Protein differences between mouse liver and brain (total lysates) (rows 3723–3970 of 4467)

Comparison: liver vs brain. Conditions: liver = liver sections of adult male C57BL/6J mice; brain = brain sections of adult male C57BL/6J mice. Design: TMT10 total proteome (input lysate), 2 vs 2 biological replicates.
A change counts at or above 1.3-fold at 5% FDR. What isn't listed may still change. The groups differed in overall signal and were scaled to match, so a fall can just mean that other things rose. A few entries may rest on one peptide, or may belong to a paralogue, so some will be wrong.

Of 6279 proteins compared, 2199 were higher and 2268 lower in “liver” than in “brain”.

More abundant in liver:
{"Symbol": "Gmppa", "Fold change": "1.6-fold", "Consistent replicates": "2/2"}
{"Symbol": "Myo5b", "Fold change": "1.6-fold", "Consistent replicates": "2/2"}
{"Symbol": "Pex19", "Fold change": "1.6-fold", "Consistent replicates": "2/2"}
{"Symbol": "Peak1", "Fold change": "1.6-fold", "Consistent replicates": "2/2"}
{"Symbol": "Coq6", "Fold change": "1.6-fold", "Consistent replicates": "2/2"}
{"Symbol": "Utp18", "Fold change": "1.6-fold", "Consistent replicates": "2/2"}
{"Symbol": "Atad2b", "Fold change": "1.6-fold", "Consistent replicates": "2/2"}
{"Symbol": "Phb1", "Fold change": "1.6-fold", "Consistent replicates": "2/2"}
{"Symbol": "Napsa", "Fold change": "1.6-fold", "Consistent replicates": "2/2"}
{"Symbol": "IntS13", "Fold change": "1.6-fold", "Consistent replicates": "2/2"}
{"Symbol": "Trmt1l", "Fold change": "1.6-fold", "Consistent replicates": "2/2"}
{"Symbol": "Eif5", "Fold change": "1.6-fold", "Consistent replicates": "2/2"}
{"Symbol": "Phb2", "Fold change": "1.6-fold", "Consistent replicates": "2/2"}
{"Symbol": "Il16", "Fold change": "1.6-fold", "Consistent replicates": "2/2"}
{"Symbol": "Fkbp3", "Fold change": "1.6-fold", "Consistent replicates": "2/2"}
{"Symbol": "Heph", "Fold change": "1.6-fold", "Consistent replicates": "2/2"}
{"Symbol": "Acadm", "Fold change": "1.6-fold", "Consistent replicates": "2/2"}
{"Symbol": "Impdh2", "Fold change": "1.6-fold", "Consistent replicates": "2/2"}
{"Symbol": "Rps21", "Fold change": "1.6-fold", "Consistent replicates": "2/2"}
{"Symbol": "Syncrip", "Fold change": "1.6-fold", "Consistent replicates": "2/2"}
{"Symbol": "Usp39", "Fold change": "1.6-fold", "Consistent replicates": "2/2"}
{"Symbol": "Insr", "Fold change": "1.6-fold", "Consistent replicates": "2/2"}
{"Symbol": "Acsf3", "Fold change": "1.6-fold", "Consistent replicates": "2/2"}
{"Symbol": "Gfm1", "Fold change": "1.6-fold", "Consistent replicates": "2/2"}
{"Symbol": "Eif3h", "Fold change": "1.6-fold", "Consistent replicates": "2/2"}
{"Symbol": "Rtn4ip1", "Fold change": "1.6-fold", "Consistent replicates": "2/2"}
{"Symbol": "Uso1", "Fold change": "1.6-fold", "Consistent replicates": "2/2"}
{"Symbol": "Aars2", "Fold change": "1.6-fold", "Consistent replicates": "2/2"}
{"Symbol": "Ivns1abp", "Fold change": "1.6-fold", "Consistent replicates": "2/2"}
{"Symbol": "Stag2", "Fold change": "1.6-fold", "Consistent replicates": "2/2"}
{"Symbol": "Mpc1", "Fold change": "1.6-fold", "Consistent replicates": "2/2"}
{"Symbol": "Caprin1", "Fold change": "1.6-fold", "Consistent replicates": "2/2"}
{"Symbol": "Saraf", "Fold change": "1.6-fold", "Consistent replicates": "2/2"}
{"Symbol": "Atp9b", "Fold change": "1.6-fold", "Consistent replicates": "2/2"}
{"Symbol": "Mrpl44", "Fold change": "1.6-fold", "Consistent replicates": "2/2"}
{"Symbol": "Rab29", "Fold change": "1.6-fold", "Consistent replicates": "2/2"}
{"Symbol": "Psmc5", "Fold change": "1.5-fold", "Consistent replicates": "2/2"}
{"Symbol": "Nampt", "Fold change": "1.5-fold", "Consistent replicates": "2/2"}
{"Symbol": "Hbbt1", "Fold change": "1.5-fold", "Consistent replicates": "2/2"}
{"Symbol": "Mrps30", "Fold change": "1.5-fold", "Consistent replicates": "2/2"}
{"Symbol": "Ddx47", "Fold change": "1.5-fold", "Consistent replicates": "2/2"}
{"Symbol": "Rock1", "Fold change": "1.5-fold", "Consistent replicates": "2/2"}
{"Symbol": "Luc7l", "Fold change": "1.5-fold", "Consistent replicates": "2/2"}
{"Symbol": "Tmed7", "Fold change": "1.5-fold", "Consistent replicates": "2/2"}
{"Symbol": "Cyp4b1", "Fold change": "1.5-fold", "Consistent replicates": "2/2"}
{"Symbol": "Eif3g", "Fold change": "1.5-fold", "Consistent replicates": "2/2"}
{"Symbol": "Cox18", "Fold change": "1.5-fold", "Consistent replicates": "2/2"}
{"Symbol": "Parp1", "Fold change": "1.5-fold", "Consistent replicates": "2/2"}
{"Symbol": "Apex1", "Fold change": "1.5-fold", "Consistent replicates": "2/2"}
{"Symbol": "Trip10", "Fold change": "1.5-fold", "Consistent replicates": "2/2"}
{"Symbol": "Ccar1", "Fold change": "1.5-fold", "Consistent replicates": "2/2"}
{"Symbol": "Vwa5a", "Fold change": "1.5-fold", "Consistent replicates": "2/2"}
{"Symbol": "Bsnd", "Fold change": "1.5-fold", "Consistent replicates": "2/2"}
{"Symbol": "Taldo1", "Fold change": "1.5-fold", "Consistent replicates": "2/2"}
{"Symbol": "Oxnad1", "Fold change": "1.5-fold", "Consistent replicates": "2/2"}
{"Symbol": "Sbds", "Fold change": "1.5-fold", "Consistent replicates": "2/2"}
{"Symbol": "Copg2", "Fold change": "1.5-fold", "Consistent replicates": "2/2"}
{"Symbol": "Anxa11", "Fold change": "1.5-fold", "Consistent replicates": "2/2"}
{"Symbol": "D3YX79", "Fold change": "1.5-fold", "Consistent replicates": "2/2"}
{"Symbol": "Als2", "Fold change": "1.5-fold", "Consistent replicates": "2/2"}
{"Symbol": "Capn1", "Fold change": "1.5-fold", "Consistent replicates": "2/2"}
{"Symbol": "Msn", "Fold change": "1.5-fold", "Consistent replicates": "2/2"}
{"Symbol": "Psmd3", "Fold change": "1.5-fold", "Consistent replicates": "2/2"}
{"Symbol": "Chpt1", "Fold change": "1.5-fold", "Consistent replicates": "2/2"}
{"Symbol": "Eif4b", "Fold change": "1.5-fold", "Consistent replicates": "2/2"}
{"Symbol": "Mib1", "Fold change": "1.5-fold", "Consistent replicates": "2/2"}
{"Symbol": "Nrdc", "Fold change": "1.5-fold", "Consistent replicates": "2/2"}
{"Symbol": "Psmb1", "Fold change": "1.5-fold", "Consistent replicates": "2/2"}
{"Symbol": "Ltn1", "Fold change": "1.5-fold", "Consistent replicates": "2/2"}
{"Symbol": "Prpf6", "Fold change": "1.5-fold", "Consistent replicates": "2/2"}
{"Symbol": "Lemd2", "Fold change": "1.5-fold", "Consistent replicates": "2/2"}
{"Symbol": "Zcchc8", "Fold change": "1.5-fold", "Consistent replicates": "2/2"}
{"Symbol": "Eif3f", "Fold change": "1.5-fold", "Consistent replicates": "2/2"}
{"Symbol": "Tmtc3", "Fold change": "1.5-fold", "Consistent replicates": "2/2"}
{"Symbol": "Rps23", "Fold change": "1.5-fold", "Consistent replicates": "2/2"}
{"Symbol": "Psmc3", "Fold change": "1.5-fold", "Consistent replicates": "2/2"}
{"Symbol": "Pxn", "Fold change": "1.5-fold", "Consistent replicates": "2/2"}
{"Symbol": "Fahd1", "Fold change": "1.5-fold", "Consistent replicates": "2/2"}
{"Symbol": "Oxa1l", "Fold change": "1.5-fold", "Consistent replicates": "2/2"}
{"Symbol": "Xab2", "Fold change": "1.5-fold", "Consistent replicates": "2/2"}
{"Symbol": "Serpinh1", "Fold change": "1.5-fold", "Consistent replicates": "2/2"}
{"Symbol": "Psmd13", "Fold change": "1.5-fold", "Consistent replicates": "2/2"}
{"Symbol": "Setdb1", "Fold change": "1.5-fold", "Consistent replicates": "2/2"}
{"Symbol": "Leo1", "Fold change": "1.5-fold", "Consistent replicates": "2/2"}
{"Symbol": "Eif2b4", "Fold change": "1.5-fold", "Consistent replicates": "2/2"}
{"Symbol": "Psmb7", "Fold change": "1.5-fold", "Consistent replicates": "2/2"}
{"Symbol": "Cdh5", "Fold change": "1.5-fold", "Consistent replicates": "2/2"}
{"Symbol": "Ncor1", "Fold change": "1.5-fold", "Consistent replicates": "2/2"}
{"Symbol": "Pgm3", "Fold change": "1.5-fold", "Consistent replicates": "2/2"}
{"Symbol": "Aimp2", "Fold change": "1.5-fold", "Consistent replicates": "2/2"}
{"Symbol": "Cog7", "Fold change": "1.5-fold", "Consistent replicates": "2/2"}
{"Symbol": "Gorasp2", "Fold change": "1.5-fold", "Consistent replicates": "2/2"}
{"Symbol": "Hibadh", "Fold change": "1.5-fold", "Consistent replicates": "2/2"}
{"Symbol": "Sco2", "Fold change": "1.5-fold", "Consistent replicates": "2/2"}
{"Symbol": "Snrpa1", "Fold change": "1.5-fold", "Consistent replicates": "2/2"}
{"Symbol": "Anxa5", "Fold change": "1.5-fold", "Consistent replicates": "2/2"}
{"Symbol": "Letm1", "Fold change": "1.5-fold", "Consistent replicates": "2/2"}
{"Symbol": "Hspe1", "Fold change": "1.5-fold", "Consistent replicates": "2/2"}
{"Symbol": "Eif4g2", "Fold change": "1.5-fold", "Consistent replicates": "2/2"}
{"Symbol": "Nomo1", "Fold change": "1.5-fold", "Consistent replicates": "2/2"}
{"Symbol": "Srsf11", "Fold change": "1.5-fold", "Consistent replicates": "2/2"}
{"Symbol": "Csk", "Fold change": "1.5-fold", "Consistent replicates": "2/2"}
{"Symbol": "Arfip1", "Fold change": "1.5-fold", "Consistent replicates": "2/2"}
{"Symbol": "Scaf11", "Fold change": "1.5-fold", "Consistent replicates": "2/2"}
{"Symbol": "Prkd2", "Fold change": "1.5-fold", "Consistent replicates": "2/2"}
{"Symbol": "Sf3b1", "Fold change": "1.5-fold", "Consistent replicates": "2/2"}
{"Symbol": "Mrps31", "Fold change": "1.5-fold", "Consistent replicates": "2/2"}
{"Symbol": "Sptlc2", "Fold change": "1.5-fold", "Consistent replicates": "2/2"}
{"Symbol": "Hsdl2", "Fold change": "1.5-fold", "Consistent replicates": "2/2"}
{"Symbol": "Mtap", "Fold change": "1.5-fold", "Consistent replicates": "2/2"}
{"Symbol": "Mme", "Fold change": "1.5-fold", "Consistent replicates": "2/2"}
{"Symbol": "Pcyox1", "Fold change": "1.5-fold", "Consistent replicates": "2/2"}
{"Symbol": "Aqr", "Fold change": "1.5-fold", "Consistent replicates": "2/2"}
{"Symbol": "Lrat", "Fold change": "1.5-fold", "Consistent replicates": "2/2"}
{"Symbol": "Ppp4r2", "Fold change": "1.5-fold", "Consistent replicates": "2/2"}
{"Symbol": "Ssbp1", "Fold change": "1.5-fold", "Consistent replicates": "2/2"}
{"Symbol": "Atl2", "Fold change": "1.5-fold", "Consistent replicates": "2/2"}
{"Symbol": "Pyroxd2", "Fold change": "1.5-fold", "Consistent replicates": "2/2"}
{"Symbol": "Psmg1", "Fold change": "1.5-fold", "Consistent replicates": "2/2"}
{"Symbol": "Sdha", "Fold change": "1.5-fold", "Consistent replicates": "2/2"}
{"Symbol": "Ppa2", "Fold change": "1.5-fold", "Consistent replicates": "2/2"}
{"Symbol": "Fermt2", "Fold change": "1.5-fold", "Consistent replicates": "2/2"}
{"Symbol": "Snrpd2", "Fold change": "1.5-fold", "Consistent replicates": "2/2"}
{"Symbol": "Nup98", "Fold change": "1.5-fold", "Consistent replicates": "2/2"}

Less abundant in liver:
{"Symbol": "Tbc1d5", "Fold change": "1.7-fold", "Consistent replicates": "2/2"}
{"Symbol": "Unc80", "Fold change": "1.7-fold", "Consistent replicates": "2/2"}
{"Symbol": "Mta1", "Fold change": "1.7-fold", "Consistent replicates": "2/2"}
{"Symbol": "Ca14", "Fold change": "1.7-fold", "Consistent replicates": "2/2"}
{"Symbol": "mt-Nd2", "Fold change": "1.7-fold", "Consistent replicates": "2/2"}
{"Symbol": "Pomgnt2", "Fold change": "1.7-fold", "Consistent replicates": "2/2"}
{"Symbol": "Ranbp6", "Fold change": "1.7-fold", "Consistent replicates": "2/2"}
{"Symbol": "Bcas3", "Fold change": "1.7-fold", "Consistent replicates": "2/2"}
{"Symbol": "Cbx7", "Fold change": "1.7-fold", "Consistent replicates": "2/2"}
{"Symbol": "Tspan14", "Fold change": "1.7-fold", "Consistent replicates": "2/2"}
{"Symbol": "Faim", "Fold change": "1.7-fold", "Consistent replicates": "2/2"}
{"Symbol": "Csnk2a1", "Fold change": "1.7-fold", "Consistent replicates": "2/2"}
{"Symbol": "Cops5", "Fold change": "1.7-fold", "Consistent replicates": "2/2"}
{"Symbol": "Arpc3", "Fold change": "1.7-fold", "Consistent replicates": "2/2"}
{"Symbol": "Dctn5", "Fold change": "1.7-fold", "Consistent replicates": "2/2"}
{"Symbol": "Cryab", "Fold change": "1.7-fold", "Consistent replicates": "2/2"}
{"Symbol": "Epm2aip1", "Fold change": "1.7-fold", "Consistent replicates": "2/2"}
{"Symbol": "Nudt9", "Fold change": "1.7-fold", "Consistent replicates": "2/2"}
{"Symbol": "H1-1", "Fold change": "1.7-fold", "Consistent replicates": "2/2"}
{"Symbol": "Ube2q1", "Fold change": "1.7-fold", "Consistent replicates": "2/2"}
{"Symbol": "Qki", "Fold change": "1.7-fold", "Consistent replicates": "2/2"}
{"Symbol": "Trim47", "Fold change": "1.7-fold", "Consistent replicates": "2/2"}
{"Symbol": "Hspa4", "Fold change": "1.7-fold", "Consistent replicates": "2/2"}
{"Symbol": "Prps2", "Fold change": "1.7-fold", "Consistent replicates": "2/2"}
{"Symbol": "Dmxl1", "Fold change": "1.7-fold", "Consistent replicates": "2/2"}
{"Symbol": "Vps53", "Fold change": "1.7-fold", "Consistent replicates": "2/2"}
{"Symbol": "Mars2", "Fold change": "1.7-fold", "Consistent replicates": "2/2"}
{"Symbol": "Vps16", "Fold change": "1.7-fold", "Consistent replicates": "2/2"}
{"Symbol": "Mocs3", "Fold change": "1.7-fold", "Consistent replicates": "2/2"}
{"Symbol": "Cldnd1", "Fold change": "1.7-fold", "Consistent replicates": "2/2"}
{"Symbol": "Gak", "Fold change": "1.7-fold", "Consistent replicates": "2/2"}
{"Symbol": "Gba2", "Fold change": "1.7-fold", "Consistent replicates": "2/2"}
{"Symbol": "Hexb", "Fold change": "1.7-fold", "Consistent replicates": "2/2"}
{"Symbol": "Pip4p2", "Fold change": "1.7-fold", "Consistent replicates": "2/2"}
{"Symbol": "Vasp", "Fold change": "1.7-fold", "Consistent replicates": "2/2"}
{"Symbol": "Trappc3", "Fold change": "1.7-fold", "Consistent replicates": "2/2"}
{"Symbol": "Ddx43", "Fold change": "1.7-fold", "Consistent replicates": "2/2"}
{"Symbol": "Prkcq", "Fold change": "1.7-fold", "Consistent replicates": "2/2"}
{"Symbol": "Tamm41", "Fold change": "1.7-fold", "Consistent replicates": "2/2"}
{"Symbol": "Dvl3", "Fold change": "1.7-fold", "Consistent replicates": "2/2"}
{"Symbol": "Strbp", "Fold change": "1.7-fold", "Consistent replicates": "2/2"}
{"Symbol": "Impdh1", "Fold change": "1.7-fold", "Consistent replicates": "2/2"}
{"Symbol": "Mpp5", "Fold change": "1.7-fold", "Consistent replicates": "2/2"}
{"Symbol": "Stip1", "Fold change": "1.6-fold", "Consistent replicates": "2/2"}
{"Symbol": "Abat", "Fold change": "1.6-fold", "Consistent replicates": "2/2"}
{"Symbol": "Tax1bp1", "Fold change": "1.6-fold", "Consistent replicates": "2/2"}
{"Symbol": "Exoc3", "Fold change": "1.6-fold", "Consistent replicates": "2/2"}
{"Symbol": "Osbpl1a", "Fold change": "1.6-fold", "Consistent replicates": "2/2"}
{"Symbol": "Ndufs3", "Fold change": "1.6-fold", "Consistent replicates": "2/2"}
{"Symbol": "Mfn2", "Fold change": "1.6-fold", "Consistent replicates": "2/2"}
{"Symbol": "Gng5", "Fold change": "1.6-fold", "Consistent replicates": "2/2"}
{"Symbol": "Man2a2", "Fold change": "1.6-fold", "Consistent replicates": "2/2"}
{"Symbol": "Lmnb1", "Fold change": "1.6-fold", "Consistent replicates": "2/2"}
{"Symbol": "Cav2", "Fold change": "1.6-fold", "Consistent replicates": "2/2"}
{"Symbol": "Rabgap1", "Fold change": "1.6-fold", "Consistent replicates": "2/2"}
{"Symbol": "Arhgap5", "Fold change": "1.6-fold", "Consistent replicates": "2/2"}
{"Symbol": "Csnk2a2", "Fold change": "1.6-fold", "Consistent replicates": "2/2"}
{"Symbol": "Gna12", "Fold change": "1.6-fold", "Consistent replicates": "2/2"}
{"Symbol": "Ace", "Fold change": "1.6-fold", "Consistent replicates": "2/2"}
{"Symbol": "Ip6k1", "Fold change": "1.6-fold", "Consistent replicates": "2/2"}
{"Symbol": "Erlin2", "Fold change": "1.6-fold", "Consistent replicates": "2/2"}
{"Symbol": "Itsn2", "Fold change": "1.6-fold", "Consistent replicates": "2/2"}
{"Symbol": "Ylpm1", "Fold change": "1.6-fold", "Consistent replicates": "2/2"}
{"Symbol": "Rps6ka1", "Fold change": "1.6-fold", "Consistent replicates": "2/2"}
{"Symbol": "Farp1", "Fold change": "1.6-fold", "Consistent replicates": "2/2"}
{"Symbol": "Hmox2", "Fold change": "1.6-fold", "Consistent replicates": "2/2"}
{"Symbol": "Ednrb", "Fold change": "1.6-fold", "Consistent replicates": "2/2"}
{"Symbol": "Herc1", "Fold change": "1.6-fold", "Consistent replicates": "2/2"}
{"Symbol": "Pde8a", "Fold change": "1.6-fold", "Consistent replicates": "2/2"}
{"Symbol": "Rbmx", "Fold change": "1.6-fold", "Consistent replicates": "2/2"}
{"Symbol": "Patj", "Fold change": "1.6-fold", "Consistent replicates": "2/2"}
{"Symbol": "Septin9", "Fold change": "1.6-fold", "Consistent replicates": "2/2"}
{"Symbol": "Tmem186", "Fold change": "1.6-fold", "Consistent replicates": "2/2"}
{"Symbol": "Cpd", "Fold change": "1.6-fold", "Consistent replicates": "2/2"}
{"Symbol": "Cops7a", "Fold change": "1.6-fold", "Consistent replicates": "2/2"}
{"Symbol": "Wipi2", "Fold change": "1.6-fold", "Consistent replicates": "2/2"}
{"Symbol": "Itm2b", "Fold change": "1.6-fold", "Consistent replicates": "2/2"}
{"Symbol": "Rnf14", "Fold change": "1.6-fold", "Consistent replicates": "2/2"}
{"Symbol": "Wnk1", "Fold change": "1.6-fold", "Consistent replicates": "2/2"}
{"Symbol": "Bri3bp", "Fold change": "1.6-fold", "Consistent replicates": "2/2"}
{"Symbol": "Slc15a2", "Fold change": "1.6-fold", "Consistent replicates": "2/2"}
{"Symbol": "Becn1", "Fold change": "1.6-fold", "Consistent replicates": "2/2"}
{"Symbol": "Fmr1", "Fold change": "1.6-fold", "Consistent replicates": "2/2"}
{"Symbol": "Itih3", "Fold change": "1.6-fold", "Consistent replicates": "2/2"}
{"Symbol": "Ranbp3", "Fold change": "1.6-fold", "Consistent replicates": "2/2"}
{"Symbol": "Ipo5", "Fold change": "1.6-fold", "Consistent replicates": "2/2"}
{"Symbol": "Cul4b", "Fold change": "1.6-fold", "Consistent replicates": "2/2"}
{"Symbol": "Plcg1", "Fold change": "1.6-fold", "Consistent replicates": "2/2"}
{"Symbol": "Barhl1", "Fold change": "1.6-fold", "Consistent replicates": "2/2"}
{"Symbol": "Lsm8", "Fold change": "1.6-fold", "Consistent replicates": "2/2"}
{"Symbol": "Nap1l1", "Fold change": "1.6-fold", "Consistent replicates": "2/2"}
{"Symbol": "Fam185a", "Fold change": "1.6-fold", "Consistent replicates": "2/2"}
{"Symbol": "Rasgrf1", "Fold change": "1.6-fold", "Consistent replicates": "2/2"}
{"Symbol": "Frmd8", "Fold change": "1.6-fold", "Consistent replicates": "2/2"}
{"Symbol": "Bag6", "Fold change": "1.6-fold", "Consistent replicates": "2/2"}
{"Symbol": "Nap1l4", "Fold change": "1.6-fold", "Consistent replicates": "2/2"}
{"Symbol": "Arl8b", "Fold change": "1.6-fold", "Consistent replicates": "2/2"}
{"Symbol": "Apba3", "Fold change": "1.6-fold", "Consistent replicates": "2/2"}
{"Symbol": "Vps41", "Fold change": "1.6-fold", "Consistent replicates": "2/2"}
{"Symbol": "Tiam2", "Fold change": "1.6-fold", "Consistent replicates": "2/2"}
{"Symbol": "Cox7a2", "Fold change": "1.6-fold", "Consistent replicates": "2/2"}
{"Symbol": "Hs2st1", "Fold change": "1.6-fold", "Consistent replicates": "2/2"}
{"Symbol": "Zmynd8", "Fold change": "1.6-fold", "Consistent replicates": "2/2"}
{"Symbol": "Dusp19", "Fold change": "1.6-fold", "Consistent replicates": "2/2"}
{"Symbol": "Apoo", "Fold change": "1.6-fold", "Consistent replicates": "2/2"}
{"Symbol": "Q9D9H8", "Fold change": "1.6-fold", "Consistent replicates": "2/2"}
{"Symbol": "Phka1", "Fold change": "1.6-fold", "Consistent replicates": "2/2"}
{"Symbol": "Ehbp1", "Fold change": "1.6-fold", "Consistent replicates": "2/2"}
{"Symbol": "Slc30a1", "Fold change": "1.6-fold", "Consistent replicates": "2/2"}
{"Symbol": "Tmem68", "Fold change": "1.6-fold", "Consistent replicates": "2/2"}
{"Symbol": "Rab7a", "Fold change": "1.6-fold", "Consistent replicates": "2/2"}
{"Symbol": "Dnajb1", "Fold change": "1.6-fold", "Consistent replicates": "2/2"}
{"Symbol": "Sash1", "Fold change": "1.6-fold", "Consistent replicates": "2/2"}
{"Symbol": "Isca2", "Fold change": "1.6-fold", "Consistent replicates": "2/2"}
{"Symbol": "Tmppe", "Fold change": "1.6-fold", "Consistent replicates": "2/2"}
{"Symbol": "Fn3k", "Fold change": "1.6-fold", "Consistent replicates": "2/2"}
{"Symbol": "Ndufs7", "Fold change": "1.6-fold", "Consistent replicates": "2/2"}
{"Symbol": "Uba1", "Fold change": "1.6-fold", "Consistent replicates": "2/2"}
{"Symbol": "mt-Co3", "Fold change": "1.6-fold", "Consistent replicates": "2/2"}
{"Symbol": "Dao", "Fold change": "1.6-fold", "Consistent replicates": "2/2"}
{"Symbol": "Tmem116", "Fold change": "1.6-fold", "Consistent replicates": "2/2"}
{"Symbol": "Magi1", "Fold change": "1.6-fold", "Consistent replicates": "2/2"}
{"Symbol": "Ndufs5", "Fold change": "1.6-fold", "Consistent replicates": "2/2"}
{"Symbol": "Rab1a", "Fold change": "1.6-fold", "Consistent replicates": "2/2"}